Mcrip2 (MAPK regulated co-repressor interacting protein 2), Rattus norvegicus [D3ZM07]

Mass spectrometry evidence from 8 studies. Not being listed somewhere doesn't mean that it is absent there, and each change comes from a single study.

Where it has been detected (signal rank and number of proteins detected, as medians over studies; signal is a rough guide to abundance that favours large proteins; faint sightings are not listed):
• heart [rank 2600 of 5400 (4 studies, 1900 to 4500)]
• heart left ventricle [rank 2600 of 3900 (1 study)]
• primitive heart tube [rank 4000 of 7100 (1 study)]
• liver [rank 3700 of 5900 (2 studies, 2800 to 4600)]
• kidney [rank 4300 of 7600 (2 studies, 2900 to 5600)]